**Danio rerio chmp7 – Charged multivesicular body protein 7**

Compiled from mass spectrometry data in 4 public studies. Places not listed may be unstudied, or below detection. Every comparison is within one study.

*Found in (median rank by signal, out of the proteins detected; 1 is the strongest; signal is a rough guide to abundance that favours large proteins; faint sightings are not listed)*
- retina: rank 850 of 1300 (1 study)
- PAC2 cells: rank 2800 of 6400 (1 study)
- ventricle: rank 2600 of 5000 (1 study)
- embryo: rank 2400 of 3800 (1 study)
- atrium: rank 3000 of 5300 (1 study)